## Membrane protein (SCO1529) in Streptomyces coelicolor

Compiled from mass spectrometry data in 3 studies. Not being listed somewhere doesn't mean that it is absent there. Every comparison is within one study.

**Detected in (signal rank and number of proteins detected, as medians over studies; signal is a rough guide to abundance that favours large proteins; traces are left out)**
- cultured cells — rank 320 of 2000 (3 studies, 130 to 680)

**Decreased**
- strain 2H1A vs wild type — Streptomyces coelicolor colonies grown on SFM agar — 1.9× (n=3)
- strain 2H1I vs wild type — Streptomyces coelicolor colonies grown on SFM agar — 8× (n=3)
- strain 8H1B vs wild type — Streptomyces coelicolor colonies grown on SFM agar — 1.9× (n=3)
- strain 9H1A vs wild type — Streptomyces coelicolor colonies grown on SFM agar — 10× (n=3)
- strain 9H1B vs wild type — Streptomyces coelicolor colonies grown on SFM agar — 2.1× (n=3)